Hyperosmotic (sucrose) stress versus control medium in Bpgm-knockdown mouse embryonic fibroblasts (1 to 228 of 1371)

Mouse embryonic fibroblasts were transfected with an siRNA against Bpgm, which encodes 2,3-bisphosphoglycerate mutase, a side-branch enzyme of glycolysis. They were then kept for 24 h either in control medium (about 280 mosm/L) or in medium raised to 450 mosm/L with sucrose. Both sides carry the knockdown, so the comparison shows the response to hypertonic stress in cells with reduced BPGM.

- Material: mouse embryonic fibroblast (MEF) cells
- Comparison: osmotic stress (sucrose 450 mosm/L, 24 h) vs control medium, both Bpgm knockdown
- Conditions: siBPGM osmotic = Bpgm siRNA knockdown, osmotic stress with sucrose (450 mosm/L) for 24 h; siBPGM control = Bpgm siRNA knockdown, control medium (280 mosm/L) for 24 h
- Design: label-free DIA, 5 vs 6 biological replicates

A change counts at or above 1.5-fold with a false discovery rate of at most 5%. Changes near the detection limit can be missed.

Of 5207 proteins tested, 700 were higher and 671 lower in “siBPGM osmotic” than in “siBPGM control”.

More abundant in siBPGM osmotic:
- Itm2c Integral membrane protein 2C	44×, 5/5 agree
- Susd2 Sushi domain-containing protein 2	37×, 5/5 agree
- Itm2b Integral membrane protein 2B	29×, 5/5 agree
- Slc38a2 Sodium-coupled neutral amino acid symporter 2	27×, 5/5 agree
- Ptgs2 Prostaglandin G/H synthase 2	26×, 5/5 agree
- Flt1 Vascular endothelial growth factor receptor 1	23×, 5/5 agree
- Laptm4a Lysosomal-associated transmembrane protein 4A	21×, 5/5 agree
- Akr1b1 Aldo-keto reductase family 1 member B1	20×, 5/5 agree
- Tmem59 Transmembrane protein 59	15×, 5/5 agree
- Rnf128 E3 ubiquitin-protein ligase RNF128	15×, 5/5 agree
- Cryab Alpha-crystallin B chain	13×, 5/5 agree
- Grn Progranulin	13×, 5/5 agree
- Tax1bp1 Tax1-binding protein 1 homolog	13×, 5/5 agree
- Igfbp7 Insulin-like growth factor-binding protein 7	12×, 5/5 agree
- Spint1 Kunitz-type protease inhibitor 1	11×, 5/5 agree
- Slc23a2 Solute carrier family 23 member 2	11×, 5/5 agree
- Ctsl Procathepsin L	11×, 5/5 agree
- Psap Prosaposin	11×, 5/5 agree
- Serpine1 Plasminogen activator inhibitor 1	11×, 5/5 agree
- Myh14 Myosin-14	10×, 5/5 agree
- Glmp Glycosylated lysosomal membrane protein	9.7×, 5/5 agree
- Gsta2/Gsta1 Glutathione S-transferase A2	9×, 5/5 agree
- Cpeb4 Cytoplasmic polyadenylation element-binding protein 4	8.8×, 4/4 agree
- Vnn1 Pantetheinase	8.4×, 5/5 agree
- Plat Tissue-type plasminogen activator	8.3×, 5/5 agree
- Ubtd1 Ubiquitin domain-containing protein 1	7.9×, 5/5 agree
- Stom Stomatin	7.9×, 5/5 agree
- C4b Complement C4-B	7.7×, 5/5 agree
- Nfat5 Nuclear factor of activated T-cells 5	7.6×, 5/5 agree
- Ccn1 CCN family member 1	7.5×, 5/5 agree
- Tgoln1 Trans-Golgi network integral membrane protein 1	7.5×, 5/5 agree
- Mafk Transcription factor MafK	7.4×, 5/5 agree
- Sod3 Extracellular superoxide dismutase [Cu-Zn]	7.4×, 5/5 agree
- Ildr2 Immunoglobulin-like domain-containing receptor 2	7.4×, 5/5 agree
- Gla Alpha-galactosidase A	7.3×, 5/5 agree
- Ampd3 AMP deaminase 3	7.2×, 5/5 agree
- Chka Choline kinase alpha	7×, 5/5 agree
- Epha4 Ephrin type-A receptor 4	6.9×, 5/5 agree
- Tmem176b Transmembrane protein 176B	6.9×, 5/5 agree
- Cd9 CD9 antigen	6.7×, 5/5 agree
- Adgrg1 Adhesion G-protein coupled receptor G1	6.7×, 5/5 agree
- Nrp2 Neuropilin-2	6.6×, 5/5 agree
- Pdpn Podoplanin	6.6×, 5/5 agree
- Dnajc5 DnaJ homolog subfamily C member 5	6.6×, 5/5 agree
- Serinc1 Serine incorporator 1	6.5×, 5/5 agree
- Eps8l2 Epidermal growth factor receptor kinase substrate 8-like protein 2	6.3×, 5/5 agree
- Lmbrd1 Lysosomal cobalamin transport escort protein LMBD1	6.2×, 5/5 agree
- App Amyloid-beta precursor protein	6.1×, 5/5 agree
- Sorbs1 Sorbin and SH3 domain-containing protein 1	6×, 5/5 agree
- Atp6ap2 Renin receptor	5.7×, 5/5 agree
- Aplp2 Amyloid beta precursor like protein 2	5.7×, 5/5 agree
- Sdcbp Syntenin-1	5.6×, 5/5 agree
- Gabarapl2 Gamma-aminobutyric acid receptor-associated protein-like 2	5.5×, 5/5 agree
- Lifr Leukemia inhibitory factor receptor	5.5×, 5/5 agree
- Sqstm1 Sequestosome-1	5.4×, 5/5 agree
- Map1lc3a/Map1lc3b Microtubule-associated protein 1 light chain 3 alpha	5.3×, 5/5 agree
- Slc6a6 Sodium- and chloride-dependent taurine transporter	5.3×, 5/5 agree
- Nupr1 Nuclear protein 1	5.2×, 5/5 agree
- Maff Transcription factor MafF	5.2×, 5/5 agree
- Epha2 Ephrin type-A receptor 2	5.1×, 5/5 agree
- H2-K1 H-2 class I histocompatibility antigen, K-B alpha chain	5.1×, 5/5 agree
- Tnfrsf1b Tumor necrosis factor receptor superfamily member 1B	5.1×, 5/5 agree
- Ndfip1 NEDD4 family-interacting protein 1	5×, 5/5 agree
- Slc6a9 Sodium- and chloride-dependent glycine transporter 1	5×, 5/5 agree
- Map1lc3b Microtubule-associated protein 1 light chain 3 beta	5×, 5/5 agree
- Antxr2 Anthrax toxin receptor 2	4.8×, 5/5 agree
- Fosl1 Fos-related antigen 1	4.7×, 5/5 agree
- Nbr1 Next to BRCA1 gene 1 protein	4.7×, 5/5 agree
- Flvcr1 Choline/ethanolamine transporter FLVCR1	4.7×, 3/3 agree
- Ctsd Cathepsin D	4.7×, 5/5 agree
- Fth1 Ferritin heavy chain	4.7×, 5/5 agree
- Sema4b Semaphorin-4B	4.6×, 5/5 agree
- Slc2a1 Solute carrier family 2, facilitated glucose transporter member 1	4.4×, 5/5 agree
- Atp6ap1 V-type proton ATPase subunit S1	4.4×, 5/5 agree
- Timp3 Metalloproteinase inhibitor 3	4.4×, 5/5 agree
- Nagpa N-acetylglucosamine-1-phosphodiester alpha-N-acetylglucosaminidase	4.4×, 5/5 agree
- Cpd Carboxypeptidase D	4.4×, 5/5 agree
- Atp1b1 Sodium/potassium-transporting ATPase subunit beta-1	4.3×, 5/5 agree
- Suv39h2 Histone-lysine N-methyltransferase SUV39H2	4.3×, 5/5 agree
- Tnfaip3 Tumor necrosis factor alpha-induced protein 3	4.3×, 5/5 agree
- Saraf Store-operated calcium entry-associated regulatory factor	4.2×, 5/5 agree
- Il1rap Interleukin-1 receptor accessory protein	4.2×, 5/5 agree
- Fosl2 Fos-related antigen 2	4.2×, 5/5 agree
- Ftl1 Ferritin light chain 1	4.2×, 5/5 agree
- Znf568 Zinc finger protein 568	4.1×, 5/5 agree
- Sdc4 Syndecan-4	4.1×, 5/5 agree

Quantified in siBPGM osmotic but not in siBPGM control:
- Adamts1 A disintegrin and metalloproteinase with thrombospondin motifs 1	5/5 replicates
- Ndfip2 NEDD4 family-interacting protein 2	4/5 replicates
- Neo1 Neogenin	5/5 replicates
- Slc5a3 Sodium/myo-inositol cotransporter	5/5 replicates
- Olr1 Oxidized low-density lipoprotein receptor 1	5/5 replicates
- Cd74 H-2 class II histocompatibility antigen gamma chain	5/5 replicates
- Ugcg Ceramide glucosyltransferase	5/5 replicates
- Prss35 Inactive serine protease 35	5/5 replicates
- Bcl2l11 Bcl-2-like protein 11	5/5 replicates
- Cln5 Bis(monoacylglycero)phosphate synthase CLN5	5/5 replicates
- Ccpg1 Cell cycle progression protein 1	5/5 replicates
- Slc34a2 Sodium-dependent phosphate transport protein 2B	4/5 replicates
- Tnfsf9 Tumor necrosis factor ligand superfamily member 9	5/5 replicates
- Cpe Carboxypeptidase E	4/5 replicates
- Fbxo2 F-box only protein 2	4/5 replicates
- B3galt4 Beta-1,3-galactosyltransferase 4	5/5 replicates
- Gjb4 Gap junction beta-4 protein	5/5 replicates
- Deptor DEP domain-containing mTOR-interacting protein	5/5 replicates
- Hoxb4 Homeobox protein Hox-B4	4/5 replicates
- Zcchc2 Zinc finger CCHC domain-containing protein 2	5/5 replicates
- Lmtk2 Serine/threonine-protein kinase LMTK2	4/5 replicates
- Spry2 Protein sprouty homolog 2	4/5 replicates
- Zscan4f/Zscan4c Zinc finger and SCAN domain containing protein 4F	5/5 replicates
- Cd14 Monocyte differentiation antigen CD14	5/5 replicates
- Crim1 Cysteine-rich motor neuron 1 protein	4/5 replicates
- Plau Urokinase-type plasminogen activator	5/5 replicates
- Plekhm1 Pleckstrin homology domain-containing family M member 1	4/5 replicates
- Rbm38 RNA-binding protein 38	4/5 replicates
- Flrt3 Leucine-rich repeat transmembrane protein FLRT3	4/5 replicates

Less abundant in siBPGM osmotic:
- Col2a1 Collagen alpha-1(II) chain	21×, 5/5 agree
- Col1a1 Collagen alpha-1(I) chain	12×, 5/5 agree
- Cyp1b1 Cytochrome P450 1B1	7.6×, 2/2 agree
- Bicc1 Protein bicaudal C homolog 1	5.6×, 5/5 agree
- Mid1ip1 Mid1-interacting protein 1	5.2×, 5/5 agree
- Synpo Synaptopodin	4.9×, 5/5 agree
- Gbp3 Guanylate-binding protein 3	4.9×, 3/3 agree
- Eif1ax Eukaryotic translation initiation factor 1A, X-chromosomal	4.6×, 2/2 agree
- Stau2 Double-stranded RNA-binding protein Staufen homolog 2	4.6×, 5/5 agree
- Col3a1 Collagen alpha-1(III) chain	4.6×, 5/5 agree
- Pdpk1 3-phosphoinositide-dependent protein kinase 1	4.5×, 5/5 agree
- Kiaa1671 Uncharacterized protein KIAA1671	4.5×, 2/2 agree
- Dcaf1 DDB1- and CUL4-associated factor 1	4.4×, 2/2 agree
- Stat6 Signal transducer and transcription activator 6	4.3×, 2/2 agree
- Papss2 Bifunctional 3'-phosphoadenosine 5'-phosphosulfate synthase 2	4.2×, 2/2 agree
- Samd9l Sterile alpha motif domain-containing protein 9-like	3.9×, 4/4 agree
- Chst14 Carbohydrate sulfotransferase 14	3.9×, 3/3 agree
- Dpysl5 Dihydropyrimidinase-related protein 5	3.8×, 5/5 agree
- Szrd1 SUZ RNA-binding domain-containing	3.7×, 4/5 agree
- Wls Protein wntless homolog	3.7×, 4/4 agree
- Ltbp3 Latent-transforming growth factor beta-binding protein 3	3.7×, 4/4 agree
- Dda1 DET1- and DDB1-associated protein 1	3.7×, 2/2 agree
- Cdr2l Cerebellar degeneration-related protein 2-like	3.6×, 2/2 agree
- Mcrip1 Mapk-regulated corepressor-interacting protein 1	3.6×, 5/5 agree
- Ankmy2 Ankyrin repeat and MYND domain-containing protein 2	3.6×, 3/3 agree
- Egln1 Egl nine homolog 1	3.6×, 5/5 agree
- Pold3 DNA polymerase delta subunit 3	3.6×, 5/5 agree
- Col6a2 Collagen alpha-2(VI) chain	3.5×, 5/5 agree
- Ldb1 LIM domain-binding protein 1	3.5×, 2/2 agree
- Ccs Copper chaperone for superoxide dismutase	3.5×, 2/2 agree
- Pold2 DNA polymerase delta subunit 2	3.4×, 5/5 agree
- Ttc3 E3 ubiquitin-protein ligase TTC3	3.4×, 5/5 agree
- Tgm2 Protein-glutamine gamma-glutamyltransferase 2	3.4×, 5/5 agree
- Zfp41 Zinc finger protein 41	3.4×, 3/3 agree
- Tarbp2 RISC-loading complex subunit TARBP2	3.4×, 3/3 agree
- Col6a1 Collagen alpha-1(VI) chain	3.4×, 5/5 agree
- Camsap1 Calmodulin-regulated spectrin-associated protein 1	3.3×, 5/5 agree
- Tsen34 tRNA-splicing endonuclease subunit Sen34	3.3×, 5/5 agree
- Tmem263 Transmembrane protein 263	3.3×, 3/3 agree
- Hpf1 Histone PARylation factor 1	3.3×, 5/5 agree
- Nsd2 Histone-lysine N-methyltransferase NSD2	3.3×, 5/5 agree
- Dffa DNA fragmentation factor subunit alpha	3.3×, 2/2 agree
- Alad Delta-aminolevulinic acid dehydratase	3.2×, 5/5 agree
- Strn4 Striatin-4	3.2×, 3/3 agree
- Fam114a1 Protein Noxp20	3.2×, 5/5 agree
- Atad5 ATPase family AAA domain-containing protein 5	3.2×, 5/5 agree
- Gmpr2 GMP reductase 2	3.2×, 4/4 agree
- Rbsn Rabenosyn-5	3.2×, 4/4 agree
- Myl3 Myosin light chain 3	3.1×, 5/5 agree
- Gins4 DNA replication complex GINS protein SLD5	3.1×, 5/5 agree
- Col5a1 Collagen alpha-1(V) chain	3.1×, 4/4 agree
- Znf385a Zinc finger protein 385A	3.1×, 5/5 agree
- Sec16a Protein transport protein Sec16A	3.1×, 5/5 agree
- Abl1 Tyrosine-protein kinase ABL1	3.1×, 3/3 agree
- Ap3m2/Ap3m1 AP-3 complex subunit mu-2	3.1×, 5/5 agree
- Babam2 BRISC and BRCA1-A complex member 2	3×, 4/4 agree
- Nde1 Nuclear distribution protein nudE homolog 1	3×, 3/3 agree
- Q6PIU9 Uncharacterized protein FLJ45252 homolog	3×, 5/5 agree
- Zc2hc1a Zinc finger C2HC domain-containing protein 1A	3×, 5/5 agree
- Epb41l4a Band 4.1-like protein 4A	3×, 2/2 agree
- Rbx1 E3 ubiquitin-protein ligase RBX1	3×, 4/5 agree
- Ccdc50 Coiled-coil domain-containing protein 50	3×, 3/3 agree
- Usp36 Ubiquitin carboxyl-terminal hydrolase 36	3×, 5/5 agree
- Zyx Zyxin	3×, 5/5 agree
- Map7d1 MAP7 domain-containing protein 1	3×, 5/5 agree
- Fhl3 Four and a half LIM domains protein 3	2.9×, 5/5 agree
- Npepl1 Probable aminopeptidase NPEPL1	2.9×, 2/2 agree
- Lancl1 Glutathione S-transferase LANCL1	2.9×, 5/5 agree
- Mlh1 DNA mismatch repair protein Mlh1	2.9×, 3/3 agree
- Crip1 Cysteine-rich protein 1	2.8×, 5/5 agree
- Agap3 Arf-GAP with GTPase, ANK repeat and PH domain-containing protein 3	2.8×, 4/4 agree
- Pold1 DNA polymerase delta catalytic subunit	2.8×, 5/5 agree
- Xdh Xanthine dehydrogenase/oxidase	2.8×, 4/4 agree
- Crebbp Histone lysine acetyltransferase CREBBP	2.8×, 5/5 agree
- Tmsb4x Thymosin beta-4	2.8×, 5/5 agree
- Nab1 NGFI-A-binding protein 1	2.8×, 5/5 agree
- Nit1 Deaminated glutathione amidase	2.8×, 4/4 agree
- Rufy2 RUN and FYVE domain-containing protein 2	2.8×, 2/2 agree
- Fah Fumarylacetoacetase	2.8×, 5/5 agree
- Mef2d Myocyte-specific enhancer factor 2D	2.7×, 4/4 agree
- Ptma Prothymosin alpha	2.7×, 5/5 agree
- Efnb1 Ephrin-B1	2.7×, 4/4 agree
- Bola2 BolA-like protein 2	2.7×, 5/5 agree
- Prkra Interferon-inducible double-stranded RNA-dependent protein kinase activator A	2.7×, 5/5 agree
- Cx3cl1 Fractalkine	2.7×, 4/4 agree

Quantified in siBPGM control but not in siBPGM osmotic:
- Zfyve19 Abscission/NoCut checkpoint regulator	5/6 replicates
- Tsr2 Pre-rRNA-processing protein TSR2 homolog	5/6 replicates
- Pex5 Peroxisomal targeting signal 1 receptor	5/6 replicates
- Mtmr3 Phosphatidylinositol-3,5-bisphosphate 3-phosphatase MTMR3	6/6 replicates
- Dvl3 Segment polarity protein dishevelled homolog DVL-3	6/6 replicates
- Rnaseh2c Ribonuclease H2 subunit C	6/6 replicates
- Mapk12 Mitogen-activated protein kinase 12	6/6 replicates
- Gkap1 G kinase-anchoring protein 1	6/6 replicates
- Tk1 Thymidine kinase, cytosolic	6/6 replicates
- Pcbp4 Poly(rC)-binding protein 4	5/6 replicates
- Cdc26 Anaphase-promoting complex subunit CDC26	5/6 replicates
- Flad1 FAD synthase	5/6 replicates
- N4bp1 NEDD4-binding protein 1	6/6 replicates
- Rnf214 RING finger protein 214	6/6 replicates
- Synrg Synergin gamma	5/6 replicates
- Ssbp3 Single-stranded DNA-binding protein 3	6/6 replicates
- Bltp3b Bridge-like lipid transfer protein family member 3B	6/6 replicates
- Znf428 Zinc finger protein 428	6/6 replicates
- Zfpm1 Zinc finger protein ZFPM1	6/6 replicates
- Plekhg5 Pleckstrin homology domain-containing family G member 5	6/6 replicates
- Gnpda2 Glucosamine-6-phosphate deaminase 2	5/6 replicates
- Tab2 TGF-beta-activated kinase 1 and MAP3K7-binding protein 2	5/6 replicates
- Pex19 Peroxisomal biogenesis factor 19	6/6 replicates
- Rnf168 E3 ubiquitin-protein ligase RNF168	5/6 replicates
- Iqcb1 IQ calmodulin-binding motif-containing protein 1	5/6 replicates
- Ttc28 Tetratricopeptide repeat protein 28	6/6 replicates
- Arl2bp ADP-ribosylation factor-like protein 2-binding protein	6/6 replicates
- Rchy1 RING finger and CHY zinc finger domain-containing protein 1	6/6 replicates

Induction of aldose reductase (Akr1b1), Nfat5, the myo-inositol transporter Slc5a3 and the amino-acid transporter Slc38a2 reflects the canonical osmoprotective response. The small heat shock protein alpha-crystallin B (Cryab) and plasminogen activator inhibitor 1 (Serpine1) also rise. Collagens I, II and III drop markedly.